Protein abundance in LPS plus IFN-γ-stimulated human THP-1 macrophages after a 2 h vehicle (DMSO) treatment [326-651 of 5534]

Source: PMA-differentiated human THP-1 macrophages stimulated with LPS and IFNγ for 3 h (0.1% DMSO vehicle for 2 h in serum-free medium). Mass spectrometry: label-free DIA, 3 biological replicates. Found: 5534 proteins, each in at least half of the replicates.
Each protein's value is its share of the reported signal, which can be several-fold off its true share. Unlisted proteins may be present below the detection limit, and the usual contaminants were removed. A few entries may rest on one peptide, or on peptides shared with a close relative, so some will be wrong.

Symbol	Abundance (%)
MYDGF	0.054
ATP5MF	0.054
ERLIN2	0.054
PSMA3	0.054
KPNB1	0.054
CLTA	0.054
DDOST	0.053
UBA1	0.053
VAPA	0.053
HADH	0.053
HADHB	0.053
PLEC	0.053
RPS10	0.053
CACYBP	0.052
GSTK1	0.052
TMPO	0.051
CYB5R3	0.051
UBE2N	0.051
RAB11B	0.05
ANP32E	0.05
SUMO2	0.05
ATP5PB	0.05
ELOVL1	0.05
HMGN2	0.05
GPNMB	0.049
LAP3	0.049
SSB	0.049
GBP1	0.049
ATP5PO	0.049
VDAC2	0.049
RPL10	0.049
SNRPGP15/SNRPG	0.049
CYRIB	0.048
SNRPD1	0.048
COX5A	0.048
PPIF	0.048
SCP2	0.047
RPS5	0.047
GNB1	0.047
CTPS1	0.047
TBCA	0.046
RHOA	0.046
RPL36	0.046
GBP2	0.046
HNRNPA0	0.046
SH3BGRL	0.046
APEX1	0.046
PABPC4	0.046
PAICS	0.046
KHSRP	0.045
SRP9	0.045
TMA7B/TMA7	0.045
LGALS9	0.045
SNRPB	0.045
PPP2CB	0.045
FH	0.045
GSTO1	0.045
RAB2A	0.045
MDP1	0.044
ATP5PD	0.044
CSDE1	0.044
PKN1	0.044
SEC61B	0.044
COX5B	0.044
DHX9	0.044
EPRS1	0.043
PSMA1	0.043
SRSF1	0.043
SNRPD3	0.043
CBX3	0.043
ABRACL	0.042
C1QBP	0.042
CHI3L1	0.042
CYBB	0.042
COMT	0.042
RPS26	0.041
EIF1B	0.041
ENSA	0.041
SRSF7	0.041
EZR	0.041
TRIM28	0.041
CD44	0.041
FBL	0.041
ATP5PF	0.041
LMAN2	0.04
GMFG	0.04
GIMAP1	0.04
CLIP1	0.04
RTN3	0.04
RNH1	0.04
SHMT2	0.04
DNAJB11	0.039
CORO1C	0.039
COLGALT1	0.039
SERPINH1	0.039
APOBR	0.039
SND1	0.039
U2AF2	0.039
RPS15	0.039
YME1L1	0.039
ITGAL	0.039
EIF2S3	0.038
MATR3	0.038
PHB1	0.038
PLIN3	0.038
MYL9	0.038
PPIE	0.038
VCP	0.038
LGALS3	0.038
CNN2	0.037
ERP44	0.037
DDX3X	0.037
HNRNPR	0.037
DDX17	0.037
PPA2	0.037
PSMA4	0.037
HSPH1	0.036
ELOB	0.036
BTF3L4	0.036
NUTF2	0.036
GLUD2	0.036
EWSR1	0.036
RAB10	0.036
ANP32B	0.036
TECR	0.036
ATP5F1C	0.035
PHGDH	0.035
ETFB	0.035
ATP1A1	0.035
HSD17B4	0.035
ACLY	0.035
HSPA4	0.035
CNPY3	0.035
SLC25A24	0.034
LYZ	0.034
CYBA	0.034
SKP1	0.034
RCC2	0.034
PABPC1	0.034
BASP1	0.034
CMPK1	0.034
VARS1	0.034
PSMB8	0.034
H1-10	0.034
SSR1	0.034
HLA-E	0.033
PLA2G15	0.033
LMAN1	0.033
FCER1G	0.033
RHOG	0.033
RBM8A	0.033
EIF2S2	0.033
VAT1	0.033
UBE2I	0.033
PAK2	0.032
EIF1AX	0.032
NEDD8	0.032
SLC25A1	0.032
HMGN1	0.032
ATP2A2	0.032
CUL4A	0.032
COX6C	0.032
COPG1	0.032
BSG	0.032
MTDH	0.032
PTPN1	0.031
SNRNP70	0.031
HM13	0.031
ELAVL1	0.031
DHCR24	0.031
BCLAF1	0.031
TCOF1	0.031
IMMT	0.031
SNX3	0.031
AP1B1	0.031
RCN1	0.031
PSMC3	0.031
ANXA4	0.031
SAFB	0.031
FASN	0.031
PYCARD	0.03
HSD17B12	0.03
ARCN1	0.03
SMAP2	0.03
HNRNPF	0.03
COPZ1	0.03
PSMA2	0.03
NARS1	0.03
ATOX1	0.03
G3BP1	0.03
CORO1B	0.03
ASAH1	0.03
TOMM40	0.03
LYPLA1	0.03
PHB2	0.03
APRT	0.03
UCHL5	0.03
PREP	0.03
SSBP1	0.03
SRPRB	0.029
HPCAL1	0.029
NUDC	0.029
ATIC	0.029
HPRT1	0.029
ECH1	0.029
PRKDC	0.029
NUCB2	0.029
RPL30	0.029
COPB1	0.029
IL1B	0.029
UBE2L3	0.028
ACSL4	0.028
UBE2V1	0.028
OSTF1	0.028
PGLS	0.028
SLC16A3	0.028
SUCLG1	0.028
SRSF2	0.028
TAPBP	0.028
DBNL	0.028
LAMP1	0.028
CNDP2	0.028
RAC1	0.028
UQCRB	0.028
PDHB	0.028
CBX5	0.027
EIF3J	0.027
ALDOC	0.027
PLD3	0.027
ATP6V1G1	0.027
REEP5	0.027
RAD23B	0.027
G6PD	0.027
ARL8B	0.027
RSL1D1	0.027
EIF1	0.027
U2AF1	0.027
PCK2	0.027
LRPPRC	0.027
NAPRT	0.027
LAMTOR3	0.027
NASP	0.027
PHPT1	0.027
GSPT1	0.027
RALY	0.027
MANF	0.026
STAT1	0.026
PTPRJ	0.026
DHX15	0.026
RBM14	0.026
GOT2	0.026
HSPA1L	0.026
ISG15	0.026
IDO1	0.026
MAPK1	0.026
MTCH2	0.026
AMPD3	0.026
SEC61A1	0.026
EIF4G1	0.026
HSPA1A/HSPA1B	0.026
RNPEP	0.026
ALCAM	0.026
HNRNPAB	0.026
ALOX5AP	0.026
CSRP1	0.026
KYNU	0.026
LSM2	0.026
TOMM20	0.026
ATL3	0.026
MAN2B1	0.026
APMAP	0.026
DPYSL2	0.026
PCMT1	0.025
UQCRC2	0.025
TTF2	0.025
FUBP1	0.025
NAPA	0.025
NSF	0.025
GARS1	0.025
ATP5MG	0.025
SNRPC	0.025
PDCD6IP	0.025
RTN4	0.025
ACSL1	0.025
AARS1	0.025
DNAJA1	0.025
CCDC47	0.025
SEPTIN7	0.025
ZC3HAV1	0.025
TNPO1	0.025
NME2P1	0.025
RRP1	0.025
ATP6V1E1	0.025
GCLC	0.025
GGT1	0.024
LONP1	0.024
ATP6V1A	0.024
SAR1A	0.024
GRHPR	0.024
DNAJC3	0.024
NDUFB10	0.024
LSP1	0.024
SPCS1	0.024
SLC16A1	0.024
SF1	0.024
PPCS	0.024
PDAP1	0.024
ILK	0.024
ZNF207	0.024
VTA1	0.024
CHMP4B	0.024
GRB2	0.024
ESYT1	0.024
CHAMP1	0.024
RBBP4	0.024
TOR1AIP1	0.024
PTGS1	0.024
DEK	0.023
SEC11A	0.023
PRPF19	0.023
ELOC	0.023
HLA-A	0.023
NDUFAB1	0.023
TMED9	0.023
KLC1	0.023
SYK	0.023